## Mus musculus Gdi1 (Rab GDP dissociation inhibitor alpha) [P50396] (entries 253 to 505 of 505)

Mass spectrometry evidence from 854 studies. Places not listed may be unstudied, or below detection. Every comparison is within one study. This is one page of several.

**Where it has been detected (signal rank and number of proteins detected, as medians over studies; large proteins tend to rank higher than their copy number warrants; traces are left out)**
• MH22a cells — #1700 of 6300 (1 study)
• mammary tumor cells — #1100 of 2700 (1 study)
• macrophages — #1600 of 5500 (2 studies)
• lymph node T cells — #1800 of 7000 (1 study)
• cardiac endothelial cells — #1000 of 2100 (1 study)
• AML12 cells — #1400 of 3900 (2 studies, 910 to 1900)
• naive CD8+ T cells — #1500 of 4700 (2 studies, 1100 to 2000)
• flexor digitorum brevis muscle — #920 of 1700 (1 study)
• testis — #1600 of 5200 (9 studies, middle half 1300 to 1900)
• alveolar macrophages — #1400 of 4000 (1 study)
• preMegE bone marrow progenitors — #1500 of 4200 (1 study)
• CD4+ T cells — #1800 of 6100 (9 studies, middle half 760 to 2200)
• embryonic stem cells — #1700 of 5000 (23 studies, middle half 1200 to 1900)
• extensor digitorum longus muscle — #970 of 1600 (1 study)
• AML cells — #1800 of 5600 (1 study)
• bone marrow-derived macrophages (Mus musculus with Mycobacterium avium) — #1100 of 2100 (1 study)
• triceps brachii muscle — #1100 of 2000 (1 study)
• colon epithelial cells — #2000 of 6800 (3 studies, 1200 to 2100)
• Y1 cells — #1400 of 3400 (1 study)
• N9 microglia — #2000 of 6300 (1 study)
• LM3 cells — #1900 of 5800 (1 study)
• bone marrow-derived macrophages — #1800 of 5100 (11 studies, middle half 1400 to 1900)
• lineage-negative bone marrow cells — #1600 of 4000 (1 study)
• bone marrow pro/pre-B cells — #1600 of 4200 (1 study)
• mast cells — #2100 of 6600 (1 study)
• blastocyst — #1700 of 4300 (2 studies, 1500 to 1800)
• MPC3 cells — #1300 of 2500 (1 study)
• kidney medullary cells — #1700 of 4200 (1 study)
• forearm bone — #2100 of 6400 (1 study)
• Hoxb8-derived neutrophils — #1700 of 3900 (1 study)
• bone marrow-derived dendritic cells — #1400 of 2900 (2 studies, 1300 to 1600)
• dorsal root ganglion macrophages — #1200 of 1900 (1 study)
• muscle satellite cells — #1400 of 2700 (1 study)
• MII oocytes — #2000 of 5200 (3 studies, 670 to 2700)
• intestinal epithelial cells — #2400 of 7300 (1 study)
• pelvis — #2200 of 6100 (1 study)
• T cells — #2200 of 6100 (3 studies, 1800 to 2500)
• blood progenitor cells — #2600 of 8300 (1 study)
• 4-cell embryo — #1700 of 3600 (2 studies, 860 to 2600)
• MutuDC cells — #2300 of 6400 (1 study)
• Th17 cells — #2000 of 4600 (2 studies, 830 to 3100)
• round spermatids — #2300 of 6100 (2 studies, 1800 to 2800)
• pluripotent stem cells — #2400 of 7000 (1 study)
• spermatogonia — #2300 of 5900 (2 studies, 1900 to 2600)
• blood basophils — #1800 of 3700 (1 study)
• 8-cell embryo — #1900 of 3900 (2 studies, 1000 to 2700)
• cytotoxic T cells — #2400 of 6700 (4 studies, 2100 to 3800)
• BMA3.1A7 cells — #2200 of 5500 (1 study)
• late 2-cell embryo — #2200 of 5200 (2 studies, 2000 to 2400)
• morula — #2000 of 4300 (2 studies, 890 to 3100)
• KP-1 cells — #1800 of 3600 (1 study)
• bone marrow-derived dendritic cells (Mus musculus with Murine coronavirus) — #1500 of 2600 (1 study)
• late 1-cell embryo — #2200 of 5200 (2 studies, 2000 to 2400)
• immortalized macrophages — #2200 of 4900 (1 study)
• bone marrow monocytes — #2000 of 4100 (1 study)
• embryo — #2300 of 5400 (2 studies, 1600 to 3100)
• cerebral microvessels — #1500 of 2300 (1 study)
• RAW264.7 cells — #2400 of 5300 (3 studies, 1900 to 2600)
• preCFU-E bone marrow progenitors — #2300 of 4400 (1 study)
• Ba/F3 cells — #2400 of 4900 (1 study)
• fetal liver HSPCs — #2200 of 3800 (1 study)
• immortalized bone marrow-derived macrophages — #2600 of 4800 (4 studies, 1700 to 3500)
• leukemia stem cells — #3000 of 6100 (2 studies, 2300 to 3700)
• T-cell blasts — #2500 of 4100 (1 study)
• Pfa1 cells — #2500 of 4100 (1 study)
• intestinal organoids — #2900 of 5300 (2 studies)
• gastric epithelial cells — #2800 of 4400 (1 study)
• J774A.1 cells — #3400 of 5900 (1 study)
• IMG microglial cells — #4100 of 7700 (2 studies, 3900 to 4300)
• kidney tubules — #3700 of 6100 (2 studies)
• bone marrow inflammatory monocytes — #4700 of 6700 (1 study)

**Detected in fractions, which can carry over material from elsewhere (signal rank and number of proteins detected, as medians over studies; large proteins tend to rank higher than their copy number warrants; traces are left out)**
• cortical neuron soma, soma — #25 of 5800 (1 study)
• cortical neuron neurites, neurites — #23 of 4500 (1 study)
• brain, synaptic vesicles — #34 of 3100 (1 study)
• cerebral cortex, cytosol — #61 of 8200 (1 study)
• hippocampus, cytosol — #60 of 7800 (1 study)
• hippocampus, FACS-sorted mossy fiber synaptosomes — #46 of 2400 (1 study)
• hippocampus, soluble fraction — #37 of 1500 (1 study)
• brain, amyloid plaques — #31 of 610 (1 study)
• brain, synaptoneurosomes — #92 of 4300 (1 study)
• striatum, crude synaptosomes — #44 of 830 (1 study)
• inferior colliculus, synaptosome-enriched P2 fraction — #110 of 4700 (1 study)
• cortical cultures, culture medium (Mus musculus with Human alphaherpesvirus 1) — #84 of 2600 (1 study)
• cerebral cortex, synaptosomes — #140 of 6400 (2 studies, 130 to 140)
• cortical cultures, culture medium — #87 of 2500 (1 study)
• cerebral cortex, synaptoneurosomes — #130 of 5500 (2 studies, 78 to 190)
• brain, synaptosomes — #77 of 1800 (1 study)
• cortical neurons, axons — #67 of 1100 (1 study)
• spinal cord, insoluble fraction — #130 of 3800 (1 study)
• cerebellum, synaptic membranes — #120 of 3000 (1 study)
• MIN6 cells, culture medium — #76 of 1100 (1 study)
• striatum, extracellular vesicles — #66 of 790 (1 study)
• synaptosomes — #110 of 2300 (2 studies, 92 to 130)
• striatum synaptosomes, synaptosomes — #130 of 2500 (1 study)
• brain, mitochondria — #130 of 2400 (3 studies, 98 to 210)
• hippocampus, synaptic membranes — #160 of 2900 (1 study)
• brain and spinal cord, myelin — #200 of 4400 (1 study)
• striatum, synaptosomes — #210 of 4300 (2 studies, 190 to 230)
• embryonic fibroblasts, cytoplasm — #150 of 2000 (1 study)
• hippocampus, synaptosomes — #220 of 3900 (6 studies, 81 to 500)
• retina outer nuclear layer, outer nuclear layer — #200 of 3200 (1 study)
• brain, membranes — #220 of 3700 (4 studies, 46 to 300)
• retina photoreceptor segments, photoreceptor segments — #200 of 3000 (1 study)
• bone marrow neutrophils, neutrophil extracellular traps (Mus musculus with SFTS virus) — #240 of 4200 (1 study)
• prefrontal cortex, synaptic membranes — #210 of 3100 (1 study)
• hippocampus, P2 membrane fraction — #200 of 2900 (1 study)
• cerebellar neurons, axons — #130 of 1100 (1 study)
• striatum, synaptic membranes — #210 of 2700 (2 studies, 190 to 230)
• hippocampus, plaque penumbra 2 — #84 of 440 (1 study)
• brain, extracellular vesicles — #170 of 1700 (4 studies, 90 to 290)
• astrocytes, culture medium — #250 of 3400 (1 study)
• hippocampus, plaque penumbra 1 — #81 of 360 (1 study)
• retina, membranes — #320 of 4200 (1 study)
• cultured cancer cell lines, extracellular vesicles — #200 of 1400 (1 study)
• small intestinal epithelial cells, cytosol — #390 of 4900 (1 study)
• frontal cortex, synaptosomes — #320 of 3000 (1 study)
• striatum, synaptic mitochondria — #180 of 1000 (1 study)
• gastrocnemius muscle, soluble fraction — #390 of 4300 (1 study)
• skeletal muscle, cytosol — #240 of 1500 (1 study)
• brain microvessels, microvascular fragments — #610 of 9100 (1 study)
• bone marrow neutrophils, neutrophil extracellular traps — #440 of 4600 (1 study)
• forebrain, integral membranes — #310 of 1900 (1 study)
• gonadal white adipocytes, culture medium — #600 of 6900 (1 study)
• mesothelial cells, cytosol — #480 of 4200 (1 study)
• Renca cells, extracellular vesicles — #220 of 840 (1 study)
• pancreatic cancer cells, culture medium — #400 of 2800 (1 study)
• fibroblasts, culture medium — #340 of 1900 (2 studies, 290 to 390)
• brain, myelin — #250 of 1000 (3 studies, 82 to 380)
• heart, membranes — #550 of 4900 (1 study)
• cortical neurons, membranes — #370 of 1900 (1 study)
• 9091 pancreatic cancer cells, culture medium — #450 of 2700 (1 study)
• embryonic fibroblasts, culture medium — #420 of 2300 (2 studies, 240 to 590)
• Tm1 cells, culture medium — #270 of 940 (1 study)
• dermal microvascular endothelial cells, extracellular vesicles — #520 of 3300 (1 study)
• C2C12 cells, cytoplasm — #840 of 6900 (1 study)
• skeletal muscle, soluble fraction — #580 of 3100 (1 study)
• cancer-associated fibroblasts, culture medium — #620 of 3400 (1 study)
• E0771 LM2 cells, plasma membrane — #630 of 3300 (1 study)
• brain endothelial cells, culture medium — #510 of 2000 (1 study)
• liver, cytoplasm — #930 of 6600 (1 study)
• lung, insoluble fraction — #510 of 2000 (1 study)
• lung, soluble fraction — #500 of 1900 (1 study)
• cerebral cortex, synaptic fraction — #490 of 1700 (1 study)
• bone marrow, cytoplasm — #1000 of 7300 (1 study)
• iKras PDAC cells, OOPS organic phase — #660 of 2800 (1 study)
• MH-S cells, extracellular vesicles — #820 of 4300 (1 study)
• brain, nucleus — #740 of 3100 (1 study)
• heart left ventricle, soluble fraction — #860 of 3800 (1 study)
• primary myoblasts, cytoplasm — #900 of 3800 (1 study)
• primary hepatocytes, culture medium — #820 of 2900 (1 study)
• brown adipose tissue, mitochondria — #1000 of 4300 (1 study)
• pancreas, soluble fraction — #990 of 4000 (1 study)
• mesothelial cells, membranes — #950 of 3700 (1 study)
• embryonic fibroblasts, membranes — #970 of 3700 (1 study)
• lung, nuclear extract — #1400 of 7400 (1 study)
• embryonic stem cells, nucleus — #1000 of 4200 (1 study)
• bone marrow, membranes — #2600 of 8900 (1 study)

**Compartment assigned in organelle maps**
• cytosol — E14TG2a cells
• cytoplasm — liver

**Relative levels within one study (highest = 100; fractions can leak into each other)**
• telencephalon 100, cerebellum 90, heart 40, skeletal muscle 37, down to spleen 32
• brain 100, liver 18, kidney 17
• lung 100, thymus 83, spleen 77, kidney 22
• late 1-cell embryo 100, late 2-cell embryo 99, 4-cell embryo 86, MII oocytes 83, down to blastocyst 39
• cultured microglia 100, microglia 85, BV-2 cells 30
• brain 100, kidney 33, liver 31
• brain 100, heart 22, skeletal muscle 21, gonadal adipose tissue 17, down to small intestine 5
• fractions of neural stem cells: cytosol 100, whole 43, nucleus 5
• retina 100, cone photoreceptors 75, rod photoreceptors 48

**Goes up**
• secreted proteins in concentrated culture supernatant of mouse 9091 pancreatic cancer cells; trametinib plus nintedanib (3 days) vs untreated: 1.8× (n=3)
• secreted proteins in concentrated culture supernatant of mouse 9091 pancreatic cancer cells; trametinib plus nintedanib (7 days) vs untreated: 2.1× (n=3)
• primary B cells from mouse lymph nodes, activated in culture; rapamycin vs no rapamycin, both with anti-IgM + anti-CD40 + IL-4: 1.7× (n=3)
• primary B cells from mouse lymph nodes; MYCi361 vs untreated, both activated: 1.5× (n=3)
• primary CD4+ T cells from mice transduced with a Foxk1 vector vs primary CD4+ T cells from mice transduced with an empty vector; FOXK1 overexpression vs empty vector, both activated with CD3/CD28 for 48 h: 1.6× (n=4)
• cerebrospinal fluid of mice; A30P alpha-synuclein transgenic vs wild type, at 18 months of age: 6.7× (n=6)
• cerebrospinal fluid of mice; 18 months vs 3 months of age, A30P transgenic: 15× (n=6)
• mouse EPP2 pancreatic cancer cells with doxycycline-induced Cas9; Elp3 knockout vs control, both with 50 nM rapamycin: 1.6× (n=5)
• mouse EPP2 pancreatic cancer cells with doxycycline-induced Cas9; 50 nM rapamycin (40 h) vs DMSO in Ctu1 knockout cells: 1.8× (n=5)
• mouse EPP2 pancreatic cancer cells with doxycycline-induced Cas9; 50 nM rapamycin (40 h) vs DMSO in Elp3 knockout cells: 1.9× (n=5)
• neutrophils differentiated from mouse Hoxb8 cells for 4 days vs mouse Hoxb8 cell-derived progenitors, before differentiation; day 4 neutrophils vs day 0 progenitors, control cells: 5.2× (n=3)
• mini-gut organoids grown from mouse Lgr5+ intestinal stem cells in Matrigel; differentiated enterocyte-like state (Wnt inhibition with IWP-2) vs crypt-like state (Wnt stimulation with CHIR99021): 1.7× (n=3)
• mini-gut organoids grown in Matrigel from mouse Lgr5+ intestinal stem cells; differentiated (Wnt inhibition, IWP-2) vs crypt-like (Wnt stimulation, CHIR99021): 1.7× (n=3)
• small intestinal organoids from VillinCreER T2 Cdk8 flox/flox Cdk19 knockout mice; 4-OHT-induced Cdk8 deletion (Cdk8/19 knockout) vs ethanol vehicle: 1.5× (n=3)
• mouse macrophages in culture; Neisseria OMVs (50 µg/mL, 24 h) vs PBS: 1.9× (n=3)
• cultured primary mouse mast cells; IgE, IL-4 and IL-33 vs untreated: 1.7× (n=4)
• matrix vesicles isolated from extracellular matrix of MC3T3-E1 mouse osteoblast cultures; day 21 vs day 7 of osteogenic differentiation: 2.2× (n=3)
• SILAC heavy-labelled mouse MIN6 insulinoma cells; lean-mouse adipocyte EVs (SEC) vs vehicle: 1.5× (n=4)
• SILAC heavy-labelled mouse MIN6 insulinoma cells; lean-mouse adipocyte EVs (ultracentrifugation) vs vehicle: 1.6× (n=4)
• SILAC heavy-labelled mouse MIN6 insulinoma cells; obese-mouse adipocyte EVs (ultracentrifugation) vs vehicle: 1.5× (n=4)
• oocyte-like cells (mini-oocytes) induced in culture from mouse embryonic stem cells vs fully grown oocytes collected from ovaries of mice; 4F mini-oocytes (day 21) vs in vivo fully grown oocytes: 4× (n=3)
• oocyte-like cells (mini-oocytes) induced in culture from mouse embryonic stem cells vs fully grown oocytes collected from ovaries of mice; 8F mini-oocytes (day 21) vs in vivo fully grown oocytes: 2.3× (n=3)
• neocortex lysate of CD-1 mice; E15.5 vs E14: 1.6× (n=3)
• polysome fraction from neocortex of CD-1 mice; E17 vs E15.5: 1.6× (n=3)
• spleen of C57BL/6J mice; 4 weeks vs 1 week of age: 1.8× (n=10)

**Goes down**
• aorta segments of adult male Apoe-/- mice; angiotensin II infusion vs saline: 1.7× (n=48)
• aorta of Ldlr-deficient mice; high-fat diet vs regular chow diet, 6 months: 2.1× (n=4)
• primary B cells from mouse lymph nodes, activated in culture; LPS + IL-4 stimulation vs naive: 2.4× (n=3)
• primary B cells from mouse lymph nodes; activated vs naive: 2.1× (n=3)
• CD19+ B cells sorted from lymph nodes of adult C57BL/6 mice; LPS and IL-4 (24 h) vs naive: 1.9× (n=3)
• B cells purified from lymph nodes of adult C57BL/6 mice; anti-CD40 + IL-4 (40 h) vs naive: 2.9× (n=3)
• B cells purified from lymph nodes of adult C57BL/6 mice; anti-IgM (40 h) vs naive: 2.4× (n=3)
• B cells purified from lymph nodes of adult C57BL/6 mice; anti-IgM + anti-CD40 (40 h) vs naive: 2.6× (n=3)
• B cells purified from lymph nodes of adult C57BL/6 mice; anti-IgM + anti-CD40 + IL-4 (40 h) vs naive: 3.2× (n=3)
• B cells purified from lymph nodes of adult C57BL/6 mice; anti-IgM + IL-4 (40 h) vs naive: 3.7× (n=3)
• blastocysts from C57BL/6J female x PWK/PhJ male mice, cultured in vitro from 8-cell embryos vs full-grown oocytes of C57BL/6J female mice; blastocyst vs full-grown oocyte: 1.9× (n=2)
• flow-sorted bone marrow neutrophils of adult mice; Candida albicans infection (5 days) vs PBS injection: 1.7× (n=3)
• sorted CD45-intermediate B220-intermediate IgM-negative pro- and pre-B cell precursors from bone marrow of mice; leukemia with homozygous mutant IL7R vs control pro/pre-B cells: 1.9× (n=3)
• brain of mice; aged vs postnatal day 25: 2.8× (n=3)
• bronchoalveolar lavage fluid of mice; LPS (48 h) vs unchallenged, mannose receptor knockout mice: 2.7×
• CD8+ T cells from wild-type mice; CD3/CD28 stimulation for 48 h vs not stimulated, Foxk1 knockout: 2.5× (n=4)
• EpCAM+ colonic epithelial cells sorted from distal colon of C57BL/6 mice; wild-type C. rodentium-attached cells (6 dpi) vs uninfected: 3.4× (n=3)
• EpCAM+ colonic epithelial cells sorted from distal colon of C57BL/6 mice; CRM12 C. rodentium-attached cells (6 dpi) vs uninfected: 2.7× (n=3)
• cultured mouse cells with mutant ZNG1 vs cultured mouse cells with wild-type ZNG1; ZNG1 mutant vs wild type, both with Beng50: 2× (n=4)
• mouse embryonic stem cells (E14TG2a) differentiated towards epiblast-like cells; 48 h of epiblast-like cell induction vs untreated: 1.6× (n=4)
• mouse E14Tg2a embryonic stem cells; CHIR99021 only (PD0325901 withdrawn) for 1 day vs 2iL: 1.8× (n=3)
• female 1.8 XX mouse embryonic stem cells; XO vs XX wild type: 2× (n=6)
• epididymal visceral white adipose tissue of mice; 4 weeks high-fat diet then 4 weeks chow vs 8 weeks regular chow: 1.9× (n=5)
• cranial motor neurons induced from mouse embryonic stem cells; cyclopiazonic acid (36 h) vs untreated: 1.3× (n=2)
• mouse embryonic stem cell-derived gastruloids; 48 h vs 0 h: 1.8× (n=3)
• mouse embryonic stem cell-derived gastruloids; 72 h vs 0 h: 1.5× (n=3)
• mouse embryonic stem cell-derived gastruloids; 96 h vs 0 h: 1.8× (n=3)
• immortalized mouse macrophages with CRISPR MARCKS knockout; LPS (6 h) vs untreated, in MARCKS knockout cells: 1.6× (n=3)
• intestinal epithelial cells isolated from the colon of mice; wild-type Citrobacter rodentium infection vs uninfected: 2× (n=2)
• extracellular vesicles from J774 mouse macrophage cultures; Coxiella burnetii infection vs uninfected: 1.6×
• extracellular vesicles from mouse macrophage cultures; Ba-EVs (periodontitis model) vs control EVs: 1.4× (n=3)
• mouse embryonic fibroblast (MEF) cells; osmotic stress (sucrose 450 mosm/L, 24 h) vs control medium, both mock transfected: 2.3× (n=5)
• mouse embryonic fibroblast (MEF) cells; osmotic stress (sucrose 450 mosm/L, 24 h) vs control medium, both Bpgm knockdown: 2.5× (n=5)
• naive CD4+ T cells purified from spleens of mice; 24 h activation with anti-CD3/CD28 vs resting, young mice: 1.8× (n=3)
• mouse NIH-3T3 fibroblasts; valinomycin vs vehicle: 1.6× (n=3)
• oocytes isolated from mouse ovaries; postnatal day 15 vs day 10: 1.7× (n=6)
• flow-sorted splenic CD4+ T cells from Plasmodium chabaudi-infected mice at day 6 of infection; activated (CD11a-positive) vs control (CD11a-negative) CD4+ T cells, in wild-type mice: 3.3× (n=3)
• flow-sorted splenic CD4+ T cells from Plasmodium chabaudi-infected mice at day 6 of infection; activated (CD11a-positive) vs control (CD11a-negative) CD4+ T cells, in P2rx7 knockout mice: 3.1× (n=3)
• in vitro differentiated Th17 T cells from mouse; Stat3 S727 mutant vs wild type: 1.9× (n=4)

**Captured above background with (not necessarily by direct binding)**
• streptavidin pull-downs from striatum of adult mice with APEX2 expressed in dopaminergic neurons; APEX2 labeling vs APEX2-negative control: 5.7× (n=4)

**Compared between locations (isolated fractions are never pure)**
• Mus musculus brain; pericentric heterochromatin vs whole nuclei, brain: 23× lower (n=3)
• Mus musculus; isolated brain endothelial cells vs full brain tissue: 4.8× lower (n=4)
• Mus musculus; GFP-positive interneurons vs GFP-negative cells, both from sham mice: 2.1× higher (n=6)
• Mus musculus; kidney vs brain: 5.8× lower (n=2)
• Mus musculus; kidney vs brain: 3× lower (n=2)
• Mus musculus nuclear extract; kidney vs liver, ZT4: 2.5× higher (n=3)
• Mus musculus nuclear extract; kidney vs liver, ZT7: 6.1× higher (n=3)
• Mus musculus; liver vs brain: 5.6× lower (n=2)
• Mus musculus; liver vs brain: 3.3× lower (n=2)
• Mus musculus; lung vs kidney: 3.7× higher (n=3)
• Mus musculus nuclear extract; lung vs liver, ZT7: 11× higher (n=3)
• Mus musculus nuclear extract; lung vs liver, ZT10: 2.1× higher (n=3)
• mouse neural stem cells; nucleus vs whole cell input: 9.5× lower (n=4)
• mouse neural stem cells; nucleus vs cytosol: 22× lower (n=4)
• Mus musculus; sorted mast cells vs total peritoneal exudate cells: 3× higher (n=6)
• Mus musculus; preCFU-E vs preMegE, both wild type: 2.4× lower (n=3)
• Mus musculus; epithelial cell-enriched fraction vs whole jejunum tissue: 1.8× lower (n=9)
• Mus musculus T-cell blasts; TIS vs parental cell lysate: 3.1× higher (n=3)
• Mus musculus T-cell blasts; exosomes vs parental cell lysate: 2.7× higher (n=3)
• Mus musculus T-cell blasts; exosomes vs parental cell lysate: 4.6× higher (n=3)